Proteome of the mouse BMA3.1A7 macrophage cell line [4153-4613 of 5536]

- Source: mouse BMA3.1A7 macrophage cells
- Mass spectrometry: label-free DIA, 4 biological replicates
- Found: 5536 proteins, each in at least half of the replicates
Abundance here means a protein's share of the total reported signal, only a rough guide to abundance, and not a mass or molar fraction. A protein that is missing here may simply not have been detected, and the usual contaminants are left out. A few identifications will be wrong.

gene,description,share (ppm),found in
Agpat4,1-acyl-sn-glycerol-3-phosphate acyltransferase delta,6.1,4/4
Parp12,Protein mono-ADP-ribosyltransferase PARP12,6.1,4/4
Prkch,Protein kinase C eta type,6.1,4/4
Mrpl44,Large ribosomal subunit protein mL44,6.1,4/4
Map2k7,Dual specificity mitogen-activated protein kinase kinase 7,6.1,4/4
Znf280c,Zinc finger protein 280C,6.1,4/4
Selenof,Selenoprotein F,6.1,4/4
Sapcd2,Suppressor APC domain-containing protein 2,6.1,3/4
Tmem263,Transmembrane protein 263,6.1,4/4
Pan3,PAN2-PAN3 deadenylation complex subunit Pan3,6.1,4/4
Mto1,"5-taurinomethyluridine-[tRNA] synthase subunit MTO1, mitochondrial",6.1,4/4
Acbd5,Acyl-CoA-binding domain-containing protein 5,6,4/4
Pex6,Peroxisomal ATPase PEX6,6,4/4
Ccdc174,Coiled-coil domain-containing protein 174,6,4/4
Ints14,Integrator complex subunit 14,6,4/4
Znf385a,Zinc finger protein 385A,6,4/4
Prkra,Interferon-inducible double-stranded RNA-dependent protein kinase activator A,6,4/4
Osbpl2,Oxysterol-binding protein-related protein 2,6,4/4
Gng2,Guanine nucleotide-binding protein G(I)/G(S)/G(O) subunit gamma-2,6,3/4
Apaf1,Apoptotic protease-activating factor 1,6,4/4
Scyl3,Protein-associating with the carboxyl-terminal domain of ezrin,6,4/4
Uxs1,UDP-glucuronic acid decarboxylase 1,6,4/4
Cfap298,Cilia- and flagella-associated protein 298,6,4/4
Arl6ip4,ADP-ribosylation factor-like protein 6-interacting protein 4,6,4/4
Rap2c,Ras-related protein Rap-2c,6,4/4
Mad2l1bp,MAD2L1-binding protein,6,3/4
Lrba,Lipopolysaccharide-responsive and beige-like anchor protein,6,4/4
Ppox,Protoporphyrinogen oxidase,6,4/4
Ypel5,Protein yippee-like 5,6,4/4
Chp1,Calcineurin B homologous protein 1,6,4/4
Rnf149,E3 ubiquitin-protein ligase RNF149,6,4/4
Ufsp2,Ufm1-specific protease 2,6,4/4
Mtmr2,"Phosphatidylinositol-3,5-bisphosphate 3-phosphatase MTMR2",5.9,4/4
Vamp7,Vesicle-associated membrane protein 7,5.9,4/4
Synrg,Synergin gamma,5.9,4/4
Commd1,COMM domain-containing protein 1,5.9,4/4
Gtse1,G2 and S phase-expressed protein 1,5.9,4/4
Uqcc1,Ubiquinol-cytochrome c reductase complex assembly factor 1,5.9,3/4
Sirt7,NAD-dependent protein deacetylase sirtuin-7,5.9,4/4
Gins2,DNA replication complex GINS protein PSF2,5.9,4/4
Fbxo38,F-box only protein 38,5.9,4/4
Klhl22,Kelch-like protein 22,5.9,4/4
Kansl2,KAT8 regulatory NSL complex subunit 2,5.9,4/4
Eci2,Enoyl-CoA delta isomerase 2,5.9,4/4
Tkfc,Triokinase/FMN cyclase,5.9,4/4
Snapin,SNARE-associated protein Snapin,5.9,3/4
App,Amyloid-beta precursor protein,5.9,4/4
Anapc5,Anaphase-promoting complex subunit 5,5.9,4/4
Ndufb1,NADH dehydrogenase [ubiquinone] 1 beta subcomplex subunit 1,5.9,3/4
Mtmr6,"Phosphatidylinositol-3,5-bisphosphate 3-phosphatase MTMR6",5.9,4/4
Ddx11,ATP-dependent DNA helicase DDX11,5.9,4/4
Taf6l,TAF6-like RNA polymerase II p300/CBP-associated factor-associated factor 65 kDa subunit 6L,5.9,4/4
Hmmr,Hyaluronan mediated motility receptor,5.9,3/4
Ovca2,Esterase OVCA2,5.8,4/4
Nlrp10,"NACHT, LRR and PYD domains-containing protein 10",5.8,3/4
Ino80,Chromatin-remodeling ATPase INO80,5.8,4/4
Arb2a,Cotranscriptional regulator ARB2A,5.8,4/4
Tlr13,Toll-like receptor 13,5.8,4/4
Arl6ip6,ADP-ribosylation factor-like protein 6-interacting protein 6,5.8,4/4
Tnfaip8,Tumor necrosis factor alpha-induced protein 8,5.8,4/4
Csad,Cysteine sulfinic acid decarboxylase,5.8,4/4
Gtf2h2,General transcription factor IIH subunit 2,5.8,4/4
Rbfox2,RNA binding protein fox-1 homolog 2,5.8,4/4
Cbx6,Chromobox protein homolog 6,5.8,4/4
Timm21,Mitochondrial import inner membrane translocase subunit Tim21,5.8,4/4
Pggt1b,Geranylgeranyl transferase type-1 subunit beta,5.8,3/4
Rassf5,Ras association domain-containing protein 5,5.8,4/4
Vps50,Syndetin,5.8,4/4
Rcn1,Reticulocalbin-1,5.8,4/4
Gatb,"Glutamyl-tRNA(Gln) amidotransferase subunit B, mitochondrial",5.8,4/4
Pi4kb,Phosphatidylinositol 4-kinase beta,5.8,4/4
Coq8b,"Atypical kinase COQ8B, mitochondrial",5.8,4/4
Card19,Caspase recruitment domain-containing protein 19,5.8,4/4
Nsd3,Histone-lysine N-methyltransferase NSD3,5.8,4/4
Vgll4,Transcription cofactor vestigial-like protein 4,5.7,4/4
Mgat1,"Alpha-1,3-mannosyl-glycoprotein 2-beta-N-acetylglucosaminyltransferase",5.7,4/4
Arfgef3,Brefeldin A-inhibited guanine nucleotide-exchange protein 3,5.7,4/4
Dicer1,Endoribonuclease Dicer,5.7,4/4
Pts,6-pyruvoyl tetrahydrobiopterin synthase,5.7,2/4
Pikfyve,1-phosphatidylinositol 3-phosphate 5-kinase,5.7,4/4
Inpp1,Inositol polyphosphate 1-phosphatase,5.7,4/4
Plekhm1,Pleckstrin homology domain-containing family M member 1,5.7,4/4
Fem1b,Protein fem-1 homolog B,5.7,4/4
Flad1,FAD synthase,5.7,4/4
Hddc2,5'-deoxynucleotidase HDDC2,5.7,4/4
Cdt1,DNA replication factor Cdt1,5.7,4/4
Pald1,Paladin,5.7,4/4
Tefm,"Transcription elongation factor, mitochondrial",5.7,3/4
Arhgap5,Rho GTPase-activating protein 5,5.7,4/4
Fam177a1,Protein FAM177A1,5.7,4/4
Dpcd,Protein DPCD,5.7,4/4
Slc25a45,Solute carrier family 25 member 45,5.7,2/4
Eepd1,Endonuclease/exonuclease/phosphatase family domain-containing protein 1,5.7,4/4
Adat1,tRNA-specific adenosine deaminase 1,5.7,4/4
Mier1,Mesoderm induction early response protein 1,5.7,3/4
Usp3,Ubiquitin carboxyl-terminal hydrolase 3,5.7,4/4
Ecd,Protein ecdysoneless homolog,5.7,4/4
Mon2,Protein MON2 homolog,5.7,4/4
Csnk1d/Csnk1e,Casein kinase I isoform delta,5.7,4/4
Cd86,T-lymphocyte activation antigen CD86,5.7,4/4
Cux1,Homeobox protein cut-like 1,5.6,4/4
Nqo2,Ribosyldihydronicotinamide dehydrogenase [quinone],5.6,4/4
Dync1li2,Cytoplasmic dynein 1 light intermediate chain 2,5.6,4/4
Itprid2,Protein ITPRID2,5.6,3/4
Tbc1d10a,TBC1 domain family member 10A,5.6,4/4
Dnajc17,DnaJ homolog subfamily C member 17,5.6,4/4
Fra10ac1,Protein FRA10AC1 homolog,5.6,4/4
Timm22,Mitochondrial import inner membrane translocase subunit Tim22,5.6,4/4
Mrrf,"Ribosome-recycling factor, mitochondrial",5.6,4/4
Sirt1,NAD-dependent protein deacetylase sirtuin-1,5.6,4/4
Tbce,Tubulin-specific chaperone E,5.6,4/4
Actr8,Actin-related protein 8,5.6,4/4
Rabggta,Geranylgeranyl transferase type-2 subunit alpha,5.6,4/4
Phactr4,Phosphatase and actin regulator 4,5.6,4/4
Rabepk,Rab9 effector protein with kelch motifs,5.6,4/4
Wdr4,tRNA (guanine-N(7)-)-methyltransferase non-catalytic subunit WDR4,5.6,4/4
Q9CRC3,UPF0235 protein C15orf40 homolog,5.6,4/4
Pus7l,Pseudouridylate synthase PUS7L,5.6,4/4
Cwf19l2,CWF19-like protein 2,5.6,4/4
Fbxl15,F-box/LRR-repeat protein 15,5.6,4/4
Psrc1,Proline/serine-rich coiled-coil protein 1,5.6,4/4
Irgm1,Immunity-related GTPase family M protein 1,5.6,4/4
Ccdc85c,Coiled-coil domain-containing protein 85C,5.5,4/4
Uros,Uroporphyrinogen-III synthase,5.5,3/4
Arhgef6,Rho guanine nucleotide exchange factor 6,5.5,4/4
Ap1s3,AP-1 complex subunit sigma-3,5.5,4/4
Prpf39,Pre-mRNA-processing factor 39,5.5,4/4
Xrcc6,X-ray repair cross-complementing protein 6,5.5,4/4
Myh10,Myosin-10,5.5,4/4
Bphl,Serine hydrolase BPHL,5.5,4/4
Znf800,Zinc finger protein 800,5.5,3/4
Asb6,Ankyrin repeat and SOCS box protein 6,5.5,3/4
Keap1,Kelch-like ECH-associated protein 1,5.5,4/4
Adck1,AarF domain-containing protein kinase 1,5.5,4/4
Aldh3a2,Aldehyde dehydrogenase family 3 member A2,5.5,4/4
Sdf2,Stromal cell-derived factor 2,5.5,4/4
Ubn2,Ubinuclein-2,5.5,4/4
Tubb2a/Tubb2b,Tubulin beta-2A chain,5.5,4/4
Sun1,SUN domain-containing protein 1,5.4,4/4
Dgat1,Diacylglycerol O-acyltransferase 1,5.4,4/4
Gemin6,Gem-associated protein 6,5.4,4/4
Spred1,"Sprouty-related, EVH1 domain-containing protein 1",5.4,4/4
Alkbh6,Probable RNA/DNA demethylase ALKBH6,5.4,3/4
Rusf1,RUS family member 1,5.4,3/4
Aplf,Aprataxin and PNK-like factor,5.4,4/4
Tbl1xr1,F-box-like/WD repeat-containing protein TBL1XR1,5.4,4/4
Eya3,Protein phosphatase EYA3,5.4,4/4
Endod1,Endonuclease domain-containing 1 protein,5.4,4/4
Mrpl20,Large ribosomal subunit protein bL20m,5.4,4/4
Dgkg,Diacylglycerol kinase gamma,5.4,4/4
Cdc42ep4,Cdc42 effector protein 4,5.4,2/4
Polr3b,DNA-directed RNA polymerase III subunit RPC2,5.4,4/4
Raf1,RAF proto-oncogene serine/threonine-protein kinase,5.4,4/4
Erg28,Ergosterol biosynthetic protein 28 homolog,5.4,4/4
Ankrd28,Serine/threonine-protein phosphatase 6 regulatory ankyrin repeat subunit A,5.4,4/4
Sdhaf2,"Succinate dehydrogenase assembly factor 2, mitochondrial",5.3,4/4
Nt5dc3,5'-nucleotidase domain-containing protein 3,5.3,4/4
Arf1,ADP-ribosylation factor 1,5.3,4/4
Pecr,Peroxisomal trans-2-enoyl-CoA reductase,5.3,4/4
Tcf20,Transcription factor 20,5.3,4/4
Pdcd4,Programmed cell death protein 4,5.3,4/4
Sema4d,Semaphorin-4D,5.3,4/4
Kat7,Histone acetyltransferase KAT7,5.3,4/4
Zdhhc5,Palmitoyltransferase ZDHHC5,5.3,4/4
Rock1,Rho-associated protein kinase 1,5.3,4/4
Ipo8,Importin-8,5.3,4/4
Dock4,Dedicator of cytokinesis protein 4,5.2,4/4
Hectd3,E3 ubiquitin-protein ligase HECTD3,5.2,4/4
Tep1,Telomerase protein component 1,5.2,3/4
Dhrs9,Dehydrogenase/reductase SDR family member 9,5.2,3/4
Rfk,Riboflavin kinase,5.2,4/4
Dnmt3b,DNA (cytosine-5)-methyltransferase 3B,5.2,4/4
Q922M7,Ashwin,5.2,4/4
FRRS1,Ferric-chelate reductase 1,5.2,3/4
Rpap1,RNA polymerase II-associated protein 1,5.2,4/4
Cpped1,Serine/threonine-protein phosphatase CPPED1,5.2,4/4
Toe1,Target of EGR1 protein 1,5.2,4/4
Ddx50,ATP-dependent RNA helicase DDX50,5.2,4/4
Tada1,Transcriptional adapter 1,5.2,3/4
Dgcr8,Microprocessor complex subunit DGCR8,5.2,4/4
Dph7,Diphthine methyltransferase,5.2,4/4
Txlng,Gamma-taxilin,5.2,3/4
Maco1,Macoilin,5.2,4/4
Thap11,THAP domain-containing protein 11,5.2,4/4
Acox3,Peroxisomal acyl-coenzyme A oxidase 3,5.2,4/4
Mapk8,Mitogen-activated protein kinase 8,5.1,4/4
Dtd1,D-aminoacyl-tRNA deacylase 1,5.1,4/4
Ei24,Etoposide-induced protein 2.4,5.1,2/4
Hsd17b7,3-keto-steroid reductase/17-beta-hydroxysteroid dehydrogenase 7,5.1,3/4
Gabpa,GA-binding protein alpha chain,5.1,4/4
Ifi35,Interferon-induced 35 kDa protein homolog,5.1,4/4
Nckipsd,NCK-interacting protein with SH3 domain,5.1,4/4
Cdc20,Cell division cycle protein 20 homolog,5.1,2/4
Ano6,Anoctamin-6,5.1,4/4
Ccdc167,Coiled-coil domain-containing protein 167,5.1,4/4
Nbeal2,Neurobeachin-like protein 2,5.1,4/4
Q80X32,UPF0461 protein C5orf24 homolog,5.1,4/4
Gxylt1,Glucoside xylosyltransferase 1,5.1,4/4
Nme4,"Nucleoside diphosphate kinase, mitochondrial",5.1,4/4
Chd2,Chromodomain-helicase-DNA-binding protein 2,5.1,4/4
Smarcal1,SWI/SNF-related matrix-associated actin-dependent regulator of chromatin subfamily A-like protein 1,5.1,4/4
Dcaf5,DDB1- and CUL4-associated factor 5,5.1,4/4
Sestd1,SEC14 domain and spectrin repeat-containing protein 1,5.1,3/4
Gse1,Genetic suppressor element 1,5.1,4/4
Leng1,Leukocyte receptor cluster member 1 homolog,5.1,4/4
Mcm3ap,Germinal-center associated nuclear protein,5.1,4/4
Kyat3,Kynurenine--oxoglutarate transaminase 3,5.1,4/4
Q8VCE4,Uncharacterized protein C9orf40 homolog,5.1,4/4
Chd7,Chromodomain-helicase-DNA-binding protein 7,5.1,4/4
Zzef1,Zinc finger ZZ-type and EF-hand domain-containing protein 1,5,4/4
Slfn5,Schlafen family member 5,5,3/4
Tfeb,Transcription factor EB,5,4/4
Vkorc1l1,Vitamin K epoxide reductase complex subunit 1-like protein 1,5,4/4
Uqcc5,Ubiquinol-cytochrome c reductase complex assembly factor 5,5,4/4
Rufy3,Protein RUFY3,5,4/4
Tap1,Antigen peptide transporter 1,5,4/4
Becn1,Beclin-1,5,4/4
Flvcr1,Choline/ethanolamine transporter FLVCR1,5,3/4
Psmg4,Proteasome assembly chaperone 4,5,4/4
Paip1,Polyadenylate-binding protein-interacting protein 1,5,4/4
Cmc1,COX assembly mitochondrial protein homolog,5,4/4
Avl9,Late secretory pathway protein AVL9 homolog,5,4/4
Slc27a1,Long-chain fatty acid transport protein 1,5,3/4
Mff,Mitochondrial fission factor,5,4/4
Gmpr,GMP reductase 1,5,4/4
Ripk1,Receptor-interacting serine/threonine-protein kinase 1,5,4/4
Gtf2h4,General transcription factor IIH subunit 4,5,4/4
Gins4,DNA replication complex GINS protein SLD5,5,3/4
Helz2,3'-5' exoribonuclease HELZ2,5,4/4
Bag4,BAG family molecular chaperone regulator 4,5,4/4
Nck2,Cytoplasmic protein NCK2,5,4/4
Madd,MAP kinase-activating death domain protein,4.9,4/4
Tubgcp6,Gamma-tubulin complex component 6,4.9,3/4
Maip1,"m-AAA protease-interacting protein 1, mitochondrial",4.9,4/4
Taf5l,TAF5-like RNA polymerase II p300/CBP-associated factor-associated factor 65 kDa subunit 5L,4.9,4/4
Prmt7,Protein arginine N-methyltransferase 7,4.9,4/4
Itgav,Integrin alpha-V,4.9,3/4
Tmem167a,Protein kish-A,4.9,4/4
Dhrs13,Dehydrogenase/reductase SDR family member 13,4.9,4/4
Snap47,Synaptosomal-associated protein 47,4.9,4/4
Tti2,TELO2-interacting protein 2,4.9,3/4
Rnf220,E3 ubiquitin-protein ligase Rnf220,4.9,3/4
Gpn3,GPN-loop GTPase 3,4.9,4/4
Prag1,Inactive tyrosine-protein kinase PRAG1,4.9,4/4
Decr2,"Peroxisomal 2,4-dienoyl-CoA reductase [(3E)-enoyl-CoA-producing]",4.9,4/4
Mef2d,Myocyte-specific enhancer factor 2D,4.9,4/4
Flot1,Flotillin-1,4.9,4/4
Runx3,Runt-related transcription factor 3,4.9,4/4
Pycr1,"Pyrroline-5-carboxylate reductase 1, mitochondrial",4.8,4/4
Nr2c2,Nuclear receptor subfamily 2 group C member 2,4.8,4/4
Cep43,Centrosomal protein 43,4.8,4/4
Smg1,Serine/threonine-protein kinase SMG1,4.8,4/4
Vps41,Vacuolar protein sorting-associated protein 41 homolog,4.8,4/4
Acad11,Acyl-CoA dehydrogenase family member 11,4.8,4/4
Heatr5b,HEAT repeat-containing protein 5B,4.8,4/4
Taf1c,TATA box-binding protein-associated factor RNA polymerase I subunit C,4.8,4/4
Alg11,"GDP-Man:Man(3)GlcNAc(2)-PP-Dol alpha-1,2-mannosyltransferase",4.8,4/4
Mcrip2,MAPK regulated corepressor interacting protein 2,4.8,3/4
Mafk,Transcription factor MafK,4.8,4/4
Tnfsf9,Tumor necrosis factor ligand superfamily member 9,4.8,4/4
Fhip2a,FHF complex subunit HOOK interacting protein 2A,4.8,4/4
Bcas3,BCAS3 microtubule associated cell migration factor,4.8,4/4
Slc25a32,Solute carrier family 25 member 32,4.8,4/4
Usp24,Ubiquitin carboxyl-terminal hydrolase 24,4.8,4/4
Klhl9,Kelch-like protein 9,4.8,4/4
Ascc2,Activating signal cointegrator 1 complex subunit 2,4.7,4/4
Smarca2,SWI/SNF-related matrix-associated actin-dependent regulator of chromatin subfamily A member 2,4.7,4/4
Hira,Protein HIRA,4.7,4/4
Pphln1,Periphilin-1,4.7,4/4
Znf281,Zinc finger protein 281,4.7,4/4
Taf6,Transcription initiation factor TFIID subunit 6,4.7,4/4
Spty2d1,Protein SPT2 homolog,4.7,4/4
Cdca2,Cell division cycle-associated protein 2,4.7,3/4
Ep400,E1A-binding protein p400,4.7,4/4
Lztfl1,Leucine zipper transcription factor-like protein 1,4.7,3/4
Virma,Protein virilizer homolog,4.7,4/4
Rcc1l,RCC1-like G exchanging factor-like protein,4.7,4/4
Engase,Cytosolic endo-beta-N-acetylglucosaminidase,4.7,3/4
Pid1,"PTB-containing, cubilin and LRP1-interacting protein",4.7,2/4
Znfx1,NFX1-type zinc finger-containing protein 1,4.7,3/4
Tet3,Methylcytosine dioxygenase TET3,4.7,4/4
Rlim,E3 ubiquitin-protein ligase RLIM,4.7,4/4
Xpo4,Exportin-4,4.7,4/4
Rbm12b2/Rbm12b1,RNA-binding protein 12B-B,4.7,4/4
Asf1b,Histone chaperone ASF1B,4.7,3/4
Slc38a10,Solute carrier family 38 member 10,4.7,3/4
Dna2,DNA replication ATP-dependent helicase/nuclease DNA2,4.7,3/4
Rhot2,Mitochondrial Rho GTPase 2,4.7,4/4
Dym,Dymeclin,4.7,4/4
Bcl7c,B-cell CLL/lymphoma 7 protein family member C,4.7,4/4
Adar,Double-stranded RNA-specific adenosine deaminase,4.7,4/4
Sfxn2,Sideroflexin-2,4.7,2/4
Vps37a,Vacuolar protein sorting-associated protein 37A,4.7,4/4
Abcb10,"ATP-binding cassette sub-family B member 10, mitochondrial",4.7,4/4
Znhit2,Zinc finger HIT domain-containing protein 2,4.7,3/4
Plscr3,Phospholipid scramblase 3,4.7,4/4
Zbtb7a,Zinc finger and BTB domain-containing protein 7A,4.7,4/4
Dmxl1,DmX-like protein 1,4.7,3/4
Senp7,Sentrin-specific protease 7,4.6,4/4
Cryl1,Lambda-crystallin homolog,4.6,2/4
Smc5,Structural maintenance of chromosomes protein 5,4.6,4/4
Ttc39b,Tetratricopeptide repeat protein 39B,4.6,3/4
Ppfia2,Liprin-alpha-2,4.6,4/4
Fam114a2,Protein FAM114A2,4.6,4/4
Prr14,Proline-rich protein 14,4.6,4/4
Nacc1,Nucleus accumbens-associated protein 1,4.6,4/4
Afdn,Afadin,4.6,4/4
Nubpl,Iron-sulfur cluster transfer protein NUBPL,4.6,4/4
Smg7,Nonsense-mediated mRNA decay factor SMG7,4.6,4/4
Rwdd1,RWD domain-containing protein 1,4.6,4/4
Kmt2b,Histone-lysine N-methyltransferase 2B,4.6,4/4
Exog,"Nuclease EXOG, mitochondrial",4.6,4/4
Ercc1,DNA excision repair protein ERCC-1,4.6,3/4
Ikbke,Inhibitor of nuclear factor kappa-B kinase subunit epsilon,4.6,4/4
Nmnat1,Nicotinamide/nicotinic acid mononucleotide adenylyltransferase 1,4.6,3/4
Khdc4,KH homology domain-containing protein 4,4.6,4/4
Ebp,"3-beta-hydroxysteroid-Delta(8),Delta(7)-isomerase",4.6,4/4
Chuk,Inhibitor of nuclear factor kappa-B kinase subunit alpha,4.6,4/4
Gstz1,Maleylacetoacetate isomerase,4.6,4/4
Spen,Msx2-interacting protein,4.6,4/4
Gnb1,Guanine nucleotide-binding protein G(I)/G(S)/G(T) subunit beta-1,4.6,4/4
Saal1,Protein SAAL1,4.5,4/4
Tmem19,Transmembrane protein 19,4.5,2/4
Hsdl2,Hydroxysteroid dehydrogenase-like protein 2,4.5,2/4
Dcaf1,DDB1- and CUL4-associated factor 1,4.5,4/4
Pag1,Phosphoprotein associated with glycosphingolipid-enriched microdomains 1,4.5,3/4
Isg20l2,Interferon-stimulated 20 kDa exonuclease-like 2,4.5,4/4
Med1,Mediator of RNA polymerase II transcription subunit 1,4.5,4/4
Nusap1,Nucleolar and spindle-associated protein 1,4.5,2/4
Daam1,Disheveled-associated activator of morphogenesis 1,4.5,4/4
Terf2ip,Telomeric repeat-binding factor 2-interacting protein 1,4.5,3/4
Mtnd1,NADH-ubiquinone oxidoreductase chain 1,4.5,4/4
Timm9,Mitochondrial import inner membrane translocase subunit Tim9,4.5,3/4
Trex1,Three-prime repair exonuclease 1,4.5,4/4
Anapc4,Anaphase-promoting complex subunit 4,4.5,3/4
Rnf13,E3 ubiquitin-protein ligase RNF13,4.5,4/4
Srf,Serum response factor,4.5,4/4
Sh2b2,SH2B adapter protein 2,4.5,4/4
Mzt2,Mitotic-spindle organizing protein 2,4.5,4/4
Litaf,Lipopolysaccharide-induced tumor necrosis factor-alpha factor homolog,4.4,2/4
Lsm14b,Protein LSM14 homolog B,4.4,4/4
Kdm5c,Lysine-specific demethylase 5C,4.4,4/4
Haus8,HAUS augmin-like complex subunit 8,4.4,4/4
Scfd2,Sec1 family domain-containing protein 2,4.4,4/4
Hltf,Helicase-like transcription factor,4.4,4/4
Recql4,ATP-dependent DNA helicase Q4,4.4,3/4
Ngrn,Neugrin,4.4,4/4
Cbr4,3-oxoacyl-[acyl-carrier-protein] reductase,4.4,3/4
Nlrp1a,"NACHT, LRR and PYD domains-containing protein 1a",4.4,4/4
Frmd4b,FERM domain-containing protein 4B,4.4,4/4
Cnnm3,Metal transporter CNNM3,4.4,4/4
Xrcc4,DNA repair protein XRCC4,4.4,3/4
Pgs1,"CDP-diacylglycerol--glycerol-3-phosphate 3-phosphatidyltransferase, mitochondrial",4.4,4/4
Aagab,Alpha- and gamma-adaptin-binding protein p34,4.4,3/4
Fam120c,Constitutive coactivator of PPAR-gamma-like protein 2,4.4,3/4
Gcsh,"Glycine cleavage system H protein, mitochondrial",4.4,2/4
Ppp1r13l,RelA-associated inhibitor,4.4,4/4
Pcgf2/Bmi1,Polycomb group RING finger protein 2,4.4,4/4
Zc3h8,Zinc finger CCCH domain-containing protein 8,4.4,3/4
Cit,Citron Rho-interacting kinase,4.4,3/4
Mnt,Max-binding protein MNT,4.4,4/4
Cacul1,CDK2-associated and cullin domain-containing protein 1,4.4,4/4
Dnajc1,DnaJ homolog subfamily C member 1,4.4,3/4
Ifi203,Interferon-activable protein 203,4.4,4/4
Nfrkb,Nuclear factor related to kappa-B-binding protein,4.4,4/4
Stard3,StAR-related lipid transfer protein 3,4.3,3/4
Tor1b,Torsin-1B,4.3,4/4
Ech1,"Delta(3,5)-Delta(2,4)-dienoyl-CoA isomerase, mitochondrial",4.3,3/4
Tubgcp3,Gamma-tubulin complex component 3,4.3,4/4
E2f4,Transcription factor E2F4,4.3,4/4
Nedd1,Protein NEDD1,4.3,4/4
Cnot6l,CCR4-NOT transcription complex subunit 6-like,4.3,4/4
Sp3,Transcription factor Sp3,4.3,4/4
Prune1,Exopolyphosphatase PRUNE1,4.3,4/4
Stxbp5,Syntaxin-binding protein 5,4.3,4/4
Pgm2l1,"Glucose 1,6-bisphosphate synthase",4.3,4/4
Fosl2,Fos-related antigen 2,4.3,4/4
Cox16,"Cytochrome c oxidase assembly protein COX16 homolog, mitochondrial",4.3,3/4
Nr2c1,Nuclear receptor subfamily 2 group C member 1,4.3,4/4
Pik3c2a,Phosphatidylinositol 4-phosphate 3-kinase C2 domain-containing subunit alpha,4.3,4/4
Ptk2,Focal adhesion kinase 1,4.3,3/4
Ccnb1,G2/mitotic-specific cyclin-B1,4.3,3/4
Grk6,G protein-coupled receptor kinase 6,4.3,4/4
Tnip1,TNFAIP3-interacting protein 1,4.3,4/4
Tlr7,Toll-like receptor 7,4.3,4/4
Lrch3,DISP complex protein LRCH3,4.3,4/4
Hikeshi,Protein Hikeshi,4.3,2/4
Otud5,OTU domain-containing protein 5,4.3,4/4
Gemin8,Gem-associated protein 8,4.3,2/4
Lrrc20,Leucine-rich repeat-containing protein 20,4.3,3/4
Setd6,N-lysine methyltransferase SETD6,4.3,4/4
Tmx4,Thioredoxin-related transmembrane protein 4,4.3,4/4
Mcrs1,Microspherule protein 1,4.3,4/4
Orc3,Origin recognition complex subunit 3,4.3,4/4
Hspa13,Heat shock 70 kDa protein 13,4.3,4/4
Arap3,"Arf-GAP with Rho-GAP domain, ANK repeat and PH domain-containing protein 3",4.2,4/4
Rbis,Ribosomal biogenesis factor,4.2,4/4
Abcg1,ATP-binding cassette sub-family G member 1,4.2,4/4
Tm9sf1,Transmembrane 9 superfamily member 1,4.2,4/4
Bckdhb,"2-oxoisovalerate dehydrogenase subunit beta, mitochondrial",4.2,3/4
Gemin2,Gem-associated protein 2,4.2,4/4
Tcf12,Transcription factor 12,4.2,4/4
Lpp,Lipoma-preferred partner homolog,4.2,4/4
Elf2,ETS-related transcription factor Elf-2,4.2,4/4
Rptor,Regulatory-associated protein of mTOR,4.2,4/4
Tti1,TELO2-interacting protein 1 homolog,4.2,4/4
Czib,CXXC motif containing zinc binding protein,4.2,4/4
Tab2,TGF-beta-activated kinase 1 and MAP3K7-binding protein 2,4.2,4/4
Ino80c,INO80 complex subunit C,4.2,4/4
Myh14/Myh9,Myosin-14,4.2,4/4
Crat,Carnitine O-acetyltransferase,4.2,4/4
Msrb2,"Methionine-R-sulfoxide reductase B2, mitochondrial",4.2,4/4
Glul,Glutamine synthetase,4.2,2/4
Gas7,Growth arrest-specific protein 7,4.2,4/4
Pold4,DNA polymerase delta subunit 4,4.2,3/4
Ergic2,Endoplasmic reticulum-Golgi intermediate compartment protein 2,4.2,4/4
Ttf1,Transcription termination factor 1,4.2,4/4
Orc1,Origin recognition complex subunit 1,4.2,4/4
Pbxip1,Pre-B-cell leukemia transcription factor-interacting protein 1,4.2,4/4
Jade2,E3 ubiquitin-protein ligase Jade-2,4.2,3/4
Pcnt,Pericentrin,4.2,4/4
Zfp36l1,mRNA decay activator protein ZFP36L1,4.2,4/4
Rad9a,Cell cycle checkpoint control protein RAD9A,4.2,4/4
Rex1bd,Required for excision 1-B domain-containing protein,4.2,3/4
Inpp5f,Phosphatidylinositide phosphatase SAC2,4.2,4/4
Samd9l,Sterile alpha motif domain-containing protein 9-like,4.1,4/4
Tnrc6a,Trinucleotide repeat-containing gene 6A protein,4.1,4/4
Ung,Uracil-DNA glycosylase,4.1,4/4
Tut4,Terminal uridylyltransferase 4,4.1,4/4
Asap1,"Arf-GAP with SH3 domain, ANK repeat and PH domain-containing protein 1",4.1,3/4
Eif2d,Eukaryotic translation initiation factor 2D,4.1,4/4
Xxylt1,Xyloside xylosyltransferase 1,4.1,4/4
Hps6,BLOC-2 complex member HPS6,4.1,3/4
C2cd5,C2 domain-containing protein 5,4.1,4/4
Fahd2a,"Oxaloacetate tautomerase Fahd2a, mitochondrial",4.1,3/4
Nmi,N-myc-interactor,4.1,4/4
Chmp6,Charged multivesicular body protein 6,4.1,4/4
Arl4c,ADP-ribosylation factor-like protein 4C,4.1,3/4
Zmym2,Zinc finger MYM-type protein 2,4.1,4/4
Akirin2,Akirin-2,4.1,3/4
Tor2a,Torsin-2A,4.1,4/4
Map4k5,Mitogen-activated protein kinase kinase kinase kinase 5,4.1,4/4
Prc1,Protein regulator of cytokinesis 1,4.1,3/4
Haus3,HAUS augmin-like complex subunit 3,4.1,4/4
Itpr1,"Inositol 1,4,5-trisphosphate-gated calcium channel ITPR1",4.1,4/4
Klhl26,Kelch-like protein 26,4.1,3/4
Tsc2,Tuberin,4.1,4/4
Sdhaf1,"Succinate dehydrogenase assembly factor 1, mitochondrial",4.1,4/4
Tor4a,Torsin-4A,4.1,4/4
Tapt1,Transmembrane anterior posterior transformation protein 1,4.1,4/4
Slco4a1,Solute carrier organic anion transporter family member 4A1,4.1,4/4
Cep131,Centrosomal protein of 131 kDa,4,4/4
Pdia5,Protein disulfide-isomerase A5,4,3/4
Ireb2,Iron-responsive element-binding protein 2,4,4/4
Pacs2,Phosphofurin acidic cluster sorting protein 2,4,4/4
Mettl18,Histidine protein methyltransferase 1 homolog,4,4/4
Dtx3l,E3 ubiquitin-protein ligase DTX3L,4,3/4
Adnp2,Activity-dependent neuroprotector homeobox protein 2,4,3/4
Sos1,Son of sevenless homolog 1,4,3/4
Trim47,E3 ubiquitin-protein ligase TRIM47,4,4/4
Lrrc58,Leucine-rich repeat-containing protein 58,4,2/4